Small molecules identified in raw papaya fruit (Carica papaya)

Frozen raw papaya fruit was extracted with ethanol and analysed by reverse-phase liquid chromatography with tandem mass spectrometry in positive ion mode. The compounds were named by matching fragment spectra against reference libraries, as part of a broad survey of foods.

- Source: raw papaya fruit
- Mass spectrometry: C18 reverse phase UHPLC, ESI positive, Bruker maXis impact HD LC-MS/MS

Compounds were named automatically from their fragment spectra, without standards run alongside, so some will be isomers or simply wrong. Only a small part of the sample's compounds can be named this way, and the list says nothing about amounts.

- Benzyl glucosinolate
- N6-Succinyladenosine
- Phenylacetylaspartic acid
- Phenylalanine
- Tryptophan
- Tyrosine

Benzyl glucosinolate is a characteristic papaya metabolite; it is the source of the benzyl isothiocyanate released when the fruit tissue or seeds are damaged. The rest are mainly aromatic amino acids, which ionize readily and are identified in most foods.